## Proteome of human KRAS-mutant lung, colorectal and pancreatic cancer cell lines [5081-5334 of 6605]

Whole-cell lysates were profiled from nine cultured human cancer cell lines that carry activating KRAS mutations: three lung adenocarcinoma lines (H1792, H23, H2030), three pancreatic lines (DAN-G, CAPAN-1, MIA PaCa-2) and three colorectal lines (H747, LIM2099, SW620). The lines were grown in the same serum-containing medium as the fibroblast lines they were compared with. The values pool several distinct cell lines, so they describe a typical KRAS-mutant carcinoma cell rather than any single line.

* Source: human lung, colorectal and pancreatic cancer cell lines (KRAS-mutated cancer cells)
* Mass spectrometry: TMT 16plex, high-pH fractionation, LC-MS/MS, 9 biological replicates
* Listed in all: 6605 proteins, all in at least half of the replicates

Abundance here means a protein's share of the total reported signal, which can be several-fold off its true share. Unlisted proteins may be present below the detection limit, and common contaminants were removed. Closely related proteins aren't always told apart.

| rank | symbol | protein | amount (ppm) |
| --- | --- | --- | --- |
| 5081 | TMEM63A | Mechanosensitive cation channel TMEM63A | 18 |
| 5082 | SLC7A6 | Y+L amino acid transporter 2 | 18 |
| 5083 | NAF1 | H/ACA ribonucleoprotein complex non-core subunit NAF1 | 18 |
| 5084 | UBE2B | Ubiquitin-conjugating enzyme E2 B | 18 |
| 5085 | GTF2A2 | Transcription initiation factor IIA subunit 2 | 18 |
| 5086 | UBE3D | E3 ubiquitin-protein ligase E3D | 18 |
| 5087 | LPIN1 | Phosphatidate phosphatase LPIN1 | 18 |
| 5088 | CCNB2 | G2/mitotic-specific cyclin-B2 | 18 |
| 5089 | TBC1D2B | TBC1 domain family member 2B | 18 |
| 5090 | NUDT2 | Bis(5'-nucleosyl)-tetraphosphatase [asymmetrical] | 18 |
| 5091 | TUSC3 | Dolichyl-diphosphooligosaccharide--protein glycosyltransferase subunit TUSC3 | 18 |
| 5092 | MRPL10 | Large ribosomal subunit protein uL10m | 17 |
| 5093 | RNF14 | E3 ubiquitin-protein ligase RNF14 | 17 |
| 5094 | YIPF6 | Protein YIPF6 | 17 |
| 5095 | RETREG2 | Reticulophagy regulator 2 | 17 |
| 5096 | CDKN2AIPNL | CDKN2AIP N-terminal-like protein | 17 |
| 5097 | MTCL1 | Microtubule cross-linking factor 1 | 17 |
| 5098 | CSNK1D | Casein kinase I isoform delta | 17 |
| 5099 | KIF18B | Kinesin-like protein KIF18B | 17 |
| 5100 | GGT1 | Glutathione hydrolase 1 proenzyme | 17 |
| 5101 | MOB3A | MOB kinase activator 3A | 17 |
| 5102 | KIFAP3 | Kinesin-associated protein 3 | 17 |
| 5103 | SHB | SH2 domain-containing adapter protein B | 17 |
| 5104 | TMEM65 | Transmembrane protein 65 | 17 |
| 5105 | SRBD1 | S1 RNA-binding domain-containing protein 1 | 17 |
| 5106 | AP3M2 | AP-3 complex subunit mu-2 | 17 |
| 5107 | MBTPS1 | Membrane-bound transcription factor site-1 protease | 17 |
| 5108 | MTA3 | Metastasis-associated protein MTA3 | 17 |
| 5109 | NXT1 | NTF2-related export protein 1 | 17 |
| 5110 | AP4E1 | AP-4 complex subunit epsilon-1 | 17 |
| 5111 | PRR3 | Proline-rich protein 3 | 17 |
| 5112 | LRRC42 | Leucine-rich repeat-containing protein 42 | 17 |
| 5113 | FBXO21 | F-box only protein 21 | 17 |
| 5114 | PPP1CA | Serine/threonine-protein phosphatase PP1-alpha catalytic subunit | 17 |
| 5115 | OASL | 2'-5'-oligoadenylate synthase-like protein | 17 |
| 5116 | DCAKD | Dephospho-CoA kinase domain-containing protein | 17 |
| 5117 | DNAJC17 | DnaJ homolog subfamily C member 17 | 17 |
| 5118 | BAZ2A | Bromodomain adjacent to zinc finger domain protein 2A | 17 |
| 5119 | WRAP73 | WD repeat-containing protein WRAP73 | 17 |
| 5120 | CREB1 | Cyclic AMP-responsive element-binding protein 1 | 17 |
| 5121 | RAB12 | Ras-related protein Rab-12 | 17 |
| 5122 | QSOX1 | Sulfhydryl oxidase 1 | 17 |
| 5123 | MED25 | Mediator of RNA polymerase II transcription subunit 25 | 17 |
| 5124 | MRPL21 | Large ribosomal subunit protein bL21m | 17 |
| 5125 | RAB3B | Ras-related protein Rab-3B | 17 |
| 5126 | CPA4 | Carboxypeptidase A4 | 17 |
| 5127 | MTRF1L | Peptide chain release factor 1-like, mitochondrial | 17 |
| 5128 | NDUFS5 | NADH dehydrogenase [ubiquinone] iron-sulfur protein 5 | 17 |
| 5129 | CNOT4 | CCR4-NOT transcription complex subunit 4 | 17 |
| 5130 | MAP3K2 | Mitogen-activated protein kinase kinase kinase 2 | 17 |
| 5131 | NAA38 | N-alpha-acetyltransferase 38, NatC auxiliary subunit | 17 |
| 5132 | ITPRIP | Inositol 1,4,5-trisphosphate receptor-interacting protein | 17 |
| 5133 | SKI | Ski oncogene | 17 |
| 5134 | NRDE2 | Nuclear exosome regulator NRDE2 | 17 |
| 5135 | FBXO38 | F-box only protein 38 | 17 |
| 5136 | WWOX | WW domain-containing oxidoreductase | 17 |
| 5137 | RNF123 | E3 ubiquitin-protein ligase RNF123 | 17 |
| 5138 | PIK3R1 | Phosphatidylinositol 3-kinase regulatory subunit alpha | 17 |
| 5139 | DPH6 | Diphthine--ammonia ligase | 17 |
| 5140 | HIRA | Protein HIRA | 17 |
| 5141 | E2F4 | Transcription factor E2F4 | 17 |
| 5142 | KLC3 | Kinesin light chain 3 | 17 |
| 5143 | ATP7A | Copper-transporting ATPase 1 | 17 |
| 5144 | SCO1 | Protein SCO1 homolog, mitochondrial | 17 |
| 5145 | PTBP2 | Polypyrimidine tract-binding protein 2 | 17 |
| 5146 | FASTKD1 | FAST kinase domain-containing protein 1, mitochondrial | 17 |
| 5147 | PAXIP1 | PAX-interacting protein 1 | 17 |
| 5148 | ARL6 | ADP-ribosylation factor-like protein 6 | 17 |
| 5149 | POLR2K | DNA-directed RNA polymerases I, II, and III subunit RPABC4 | 17 |
| 5150 | BRD2 | Bromodomain-containing protein 2 | 17 |
| 5151 | WDR89 | WD repeat-containing protein 89 | 17 |
| 5152 | MINK1 | Misshapen-like kinase 1 | 17 |
| 5153 | DENND5B | DENN domain-containing protein 5B | 17 |
| 5154 | SUMF1 | Formylglycine-generating enzyme | 17 |
| 5155 | ATP5MJ | ATP synthase F(0) complex subunit j, mitochondrial | 17 |
| 5156 | ENSEMBL:ENSBTAP00000023055 | (Bos taurus) 68 kDa protein | 17 |
| 5157 | SYVN1 | E3 ubiquitin-protein ligase synoviolin | 17 |
| 5158 | MCUR1 | Mitochondrial calcium uniporter regulator 1 | 17 |
| 5159 | POLR3D | DNA-directed RNA polymerase III subunit RPC4 | 17 |
| 5160 | PIKFYVE | 1-phosphatidylinositol 3-phosphate 5-kinase | 17 |
| 5161 | ASNSD1 | Asparagine synthetase domain-containing protein 1 | 16 |
| 5162 | STAT5A | Signal transducer and activator of transcription 5A | 16 |
| 5163 | DYNC2H1 | Cytoplasmic dynein 2 heavy chain 1 | 16 |
| 5164 | TBC1D24 | TBC1 domain family member 24 | 16 |
| 5165 | TRIM14 | Tripartite motif-containing protein 14 | 16 |
| 5166 | CROT | Peroxisomal carnitine O-octanoyltransferase | 16 |
| 5167 | SLC39A7 | Zinc transporter SLC39A7 | 16 |
| 5168 | ABCG2 | Broad substrate specificity ATP-binding cassette transporter ABCG2 | 16 |
| 5169 | DES | Desmin | 16 |
| 5170 | TUBA1A | Tubulin alpha-1A chain | 16 |
| 5171 | NAT1 | Arylamine N-acetyltransferase 1 | 16 |
| 5172 | ZNF629 | Zinc finger protein 629 | 16 |
| 5173 | NHSL1 | NHS-like protein 1 | 16 |
| 5174 | NISCH | Nischarin | 16 |
| 5175 | NAGPA | N-acetylglucosamine-1-phosphodiester alpha-N-acetylglucosaminidase | 16 |
| 5176 | SNTB1 | Beta-1-syntrophin | 16 |
| 5177 | H2BC21 | Histone H2B type 2-E | 16 |
| 5178 | TAF4 | Transcription initiation factor TFIID subunit 4 | 16 |
| 5179 | HOOK2 | Protein Hook homolog 2 | 16 |
| 5180 | ADO | 2-aminoethanethiol dioxygenase | 16 |
| 5181 | POLD4 | DNA polymerase delta subunit 4 | 16 |
| 5182 | TRIM4 | E3 ubiquitin-protein ligase TRIM4 | 16 |
| 5183 | SUMO3 | Small ubiquitin-related modifier 3 | 16 |
| 5184 | TPPP3 | Tubulin polymerization-promoting protein family member 3 | 16 |
| 5185 | MAP1LC3B | Microtubule-associated protein 1 light chain 3 beta | 16 |
| 5186 | PHRF1 | PHD and RING finger domain-containing protein 1 | 16 |
| 5187 | B3GAT3 | Galactosylgalactosylxylosylprotein 3-beta-glucuronosyltransferase 3 | 16 |
| 5188 | TBC1D10B | TBC1 domain family member 10B | 16 |
| 5189 | FXN | Frataxin, mitochondrial | 16 |
| 5190 | F8A1 | 40-kDa huntingtin-associated protein | 16 |
| 5191 | KHDRBS3 | KH domain-containing, RNA-binding, signal transduction-associated protein 3 | 16 |
| 5192 | SEPTIN6 | Septin-6 | 16 |
| 5193 | BICC1 | Protein bicaudal C homolog 1 | 16 |
| 5194 | TSEN54 | tRNA-splicing endonuclease subunit Sen54 | 16 |
| 5195 | RPUSD3 | Mitochondrial mRNA pseudouridine synthase RPUSD3 | 16 |
| 5196 | FAM98C | Protein FAM98C | 16 |
| 5197 | Q6ZSR9 | Uncharacterized protein FLJ45252 | 16 |
| 5198 | SCEL | Sciellin | 16 |
| 5199 | SHKBP1 | SH3KBP1-binding protein 1 | 16 |
| 5200 | ESPL1 | Separin | 16 |
| 5201 | POP4 | Ribonuclease P protein subunit p29 | 16 |
| 5202 | GJA1 | Gap junction alpha-1 protein | 16 |
| 5203 | UHRF2 | E3 ubiquitin-protein ligase UHRF2 | 16 |
| 5204 | SDE2 | Splicing regulator SDE2 | 16 |
| 5205 | ID1 | DNA-binding protein inhibitor ID-1 | 16 |
| 5206 | SPG11 | Spatacsin | 16 |
| 5207 | IL6ST | Interleukin-6 receptor subunit beta | 16 |
| 5208 | LRRC14 | Leucine-rich repeat-containing protein 14 | 16 |
| 5209 | PLEC | Plectin | 16 |
| 5210 | BRD1 | Bromodomain-containing protein 1 | 16 |
| 5211 | MRPL33 | Large ribosomal subunit protein bL33m | 16 |
| 5212 | MRTFB | Myocardin-related transcription factor B | 16 |
| 5213 | ICMT | Protein-S-isoprenylcysteine O-methyltransferase | 16 |
| 5214 | HROB | Homologous recombination OB-fold protein | 16 |
| 5215 | FAM120B | Constitutive coactivator of peroxisome proliferator-activated receptor gamma | 16 |
| 5216 | KIRREL1 | Kin of IRRE-like protein 1 | 16 |
| 5217 | SLAIN2 | SLAIN motif-containing protein 2 | 16 |
| 5218 | TRIAP1 | TP53-regulated inhibitor of apoptosis 1 | 16 |
| 5219 | CCDC186 | Coiled-coil domain-containing protein 186 | 16 |
| 5220 | APBB2 | Amyloid beta precursor protein binding family B member 2 | 16 |
| 5221 | DFFB | DNA fragmentation factor subunit beta | 16 |
| 5222 | NOL12 | Nucleolar protein 12 | 16 |
| 5223 | KRT8P11 |  | 16 |
| 5224 | NOMO1 | BOS complex subunit NOMO1 | 15 |
| 5225 | CDCA5 | Sororin | 15 |
| 5226 | TIMM29 | Mitochondrial import inner membrane translocase subunit Tim29 | 15 |
| 5227 | FIRRM | FIGNL1-interacting regulator of recombination and mitosis | 15 |
| 5228 | NAE1 | NEDD8-activating enzyme E1 regulatory subunit | 15 |
| 5229 | PRKCE | Protein kinase C epsilon type | 15 |
| 5230 | TARS3 | Threonine--tRNA ligase 2, cytoplasmic | 15 |
| 5231 | RAB2B | Ras-related protein Rab-2B | 15 |
| 5232 | ZCCHC7 | Zinc finger CCHC domain-containing protein 7 | 15 |
| 5233 | FUCA1 | Tissue alpha-L-fucosidase | 15 |
| 5234 | XPR1 | Solute carrier family 53 member 1 | 15 |
| 5235 | COMMD5 | COMM domain-containing protein 5 | 15 |
| 5236 | TCIRG1 | V-type proton ATPase 116 kDa subunit a 3 | 15 |
| 5237 | CDK5RAP2 | CDK5 regulatory subunit-associated protein 2 | 15 |
| 5238 | EPG5 | Ectopic P granules protein 5 homolog | 15 |
| 5239 | GSPT2 | Eukaryotic peptide chain release factor GTP-binding subunit ERF3B | 15 |
| 5240 | HAUS2 | HAUS augmin-like complex subunit 2 | 15 |
| 5241 | MYH8 | Myosin-8 | 15 |
| 5242 | FERMT3 | Fermitin family homolog 3 | 15 |
| 5243 | LLGL2 | LLGL scribble cell polarity complex component 2 | 15 |
| 5244 | ABHD16A | Phosphatidylserine lipase ABHD16A | 15 |
| 5245 | SPART | Spartin | 15 |
| 5246 | MYO19 | Unconventional myosin-XIX | 15 |
| 5247 | GRAMD1B | Protein Aster-B | 15 |
| 5248 | CIZ1 | Cip1-interacting zinc finger protein | 15 |
| 5249 | TMEM263 | Transmembrane protein 263 | 15 |
| 5250 | ANKZF1 | tRNA endonuclease ANKZF1 | 15 |
| 5251 | CDC26 | Anaphase-promoting complex subunit CDC26 | 15 |
| 5252 | INTS7 | Integrator complex subunit 7 | 15 |
| 5253 | TTC9C | Tetratricopeptide repeat protein 9C | 15 |
| 5254 | USP3 | Ubiquitin carboxyl-terminal hydrolase 3 | 15 |
| 5255 | ACD | Adrenocortical dysplasia protein homolog | 15 |
| 5256 | C19orf25 | UPF0449 protein C19orf25 | 15 |
| 5257 | TUBGCP5 | Gamma-tubulin complex component 5 | 15 |
| 5258 | FPGT | Fucose-1-phosphate guanylyltransferase | 15 |
| 5259 | IMPACT | Protein IMPACT | 15 |
| 5260 | ZNF131 | Zinc finger protein 131 | 15 |
| 5261 | SELENBP1 | Methanethiol oxidase | 15 |
| 5262 | SLC38A1 | Sodium-coupled neutral amino acid symporter 1 | 15 |
| 5263 | ADD3 | Gamma-adducin | 15 |
| 5264 | DNA2 | DNA replication ATP-dependent helicase/nuclease DNA2 | 15 |
| 5265 | ALAD | Delta-aminolevulinic acid dehydratase | 15 |
| 5266 | R3HDM4 | R3H domain-containing protein 4 | 15 |
| 5267 | MDP1 | Magnesium-dependent phosphatase 1 | 15 |
| 5268 | CAMSAP2 | Calmodulin-regulated spectrin-associated protein 2 | 15 |
| 5269 | CTH | Cystathionine gamma-lyase | 15 |
| 5270 | STXBP5 | Syntaxin-binding protein 5 | 15 |
| 5271 | TWSG1 | Twisted gastrulation protein homolog 1 | 15 |
| 5272 | CENPH | Centromere protein H | 15 |
| 5273 | ATP6V0A2 | V-type proton ATPase 116 kDa subunit a 2 | 15 |
| 5274 | TIPIN | TIMELESS-interacting protein | 15 |
| 5275 | SDHAF2 | Succinate dehydrogenase assembly factor 2, mitochondrial | 15 |
| 5276 | SLBP | Histone RNA hairpin-binding protein | 15 |
| 5277 | CDC42SE2 | CDC42 small effector protein 2 | 15 |
| 5278 | SLC7A11 | Cystine/glutamate transporter | 15 |
| 5279 | LZTS2 | Leucine zipper putative tumor suppressor 2 | 15 |
| 5280 | HAUS4 | HAUS augmin-like complex subunit 4 | 15 |
| 5281 | GLT8D1 | Glycosyltransferase 8 domain-containing protein 1 | 15 |
| 5282 | TMEM161A | Transmembrane protein 161A | 15 |
| 5283 | SPIRE1 | Protein spire homolog 1 | 15 |
| 5284 | CAB39L | Calcium-binding protein 39-like | 15 |
| 5285 | CEP350 | Centrosome-associated protein 350 | 15 |
| 5286 | SMG8 | Nonsense-mediated mRNA decay factor SMG8 | 15 |
| 5287 | CTIF | CBP80/20-dependent translation initiation factor | 15 |
| 5288 | ZNF451 | E3 SUMO-protein ligase ZNF451 | 15 |
| 5289 | PJA2 | E3 ubiquitin-protein ligase Praja-2 | 15 |
| 5290 | PEDS1 | Plasmanylethanolamine desaturase 1 | 15 |
| 5291 | MRPS24 | Small ribosomal subunit protein uS3m | 15 |
| 5292 | COMMD6 | COMM domain-containing protein 6 | 15 |
| 5293 | SELENOT | Thioredoxin reductase-like selenoprotein T | 15 |
| 5294 | NGRN | Neugrin | 15 |
| 5295 | MST1R | Macrophage-stimulating protein receptor | 15 |
| 5296 | ILF3 | Interleukin enhancer-binding factor 3 | 15 |
| 5297 | SGF29 | SAGA-associated factor 29 | 15 |
| 5298 | PANK2 | Pantothenate kinase 2, mitochondrial | 15 |
| 5299 | NDE1 | Nuclear distribution protein nudE homolog 1 | 15 |
| 5300 | SCAI | Protein SCAI | 15 |
| 5301 | GNA12 | Guanine nucleotide-binding protein subunit alpha-12 | 15 |
| 5302 | SEC14L1 | SEC14-like protein 1 | 15 |
| 5303 | ARL8A | ADP-ribosylation factor-like protein 8A | 15 |
| 5304 | TIMM8B | Mitochondrial import inner membrane translocase subunit Tim8 B | 15 |
| 5305 | PLCG2 | 1-phosphatidylinositol 4,5-bisphosphate phosphodiesterase gamma-2 | 15 |
| 5306 | TBC1D17 | TBC1 domain family member 17 | 15 |
| 5307 | H1-4 | Histone H1.4 | 15 |
| 5308 | CHEK1 | Serine/threonine-protein kinase Chk1 | 14 |
| 5309 | DCAF6 | DDB1- and CUL4-associated factor 6 | 14 |
| 5310 | RB1CC1 | RB1-inducible coiled-coil protein 1 | 14 |
| 5311 | ITGA1 | Integrin alpha-1 | 14 |
| 5312 | BLOC1S5 | Biogenesis of lysosome-related organelles complex 1 subunit 5 | 14 |
| 5313 | GDPGP1 | GDP-D-glucose phosphorylase 1 | 14 |
| 5314 | TRNAU1AP | tRNA selenocysteine 1-associated protein 1 | 14 |
| 5315 | MTARC2 | Mitochondrial amidoxime reducing component 2 | 14 |
| 5316 | APAF1 | Apoptotic protease-activating factor 1 | 14 |
| 5317 | INO80 | Chromatin-remodeling ATPase INO80 | 14 |
| 5318 | PDE4DIP | Myomegalin | 14 |
| 5319 | TEX2 | Testis-expressed protein 2 | 14 |
| 5320 | DOCK11 | Dedicator of cytokinesis protein 11 | 14 |
| 5321 | MPP1 | 55 kDa erythrocyte membrane protein | 14 |
| 5322 | RBP1 | Retinol-binding protein 1 | 14 |
| 5323 | TUBA8 | Tubulin alpha-8 chain | 14 |
| 5324 | CYP1B1 | Cytochrome P450 1B1 | 14 |
| 5325 | PHACTR2 | Phosphatase and actin regulator 2 | 14 |
| 5326 | MMTAG2 | Multiple myeloma tumor-associated protein 2 | 14 |
| 5327 | TONSL | Tonsoku-like protein | 14 |
| 5328 | CDC42EP3 | Cdc42 effector protein 3 | 14 |
| 5329 | EPB41L4B | Band 4.1-like protein 4B | 14 |
| 5330 | ZNF787 | Zinc finger protein 787 | 14 |
| 5331 | CHST12 | Carbohydrate sulfotransferase 12 | 14 |
| 5332 | FCSK | L-fucose kinase | 14 |
| 5333 | HMG20B | SWI/SNF-related matrix-associated actin-dependent regulator of chromatin subfamily E member 1-related | 14 |
| 5334 | PRKD2 | Serine/threonine-protein kinase D2 | 14 |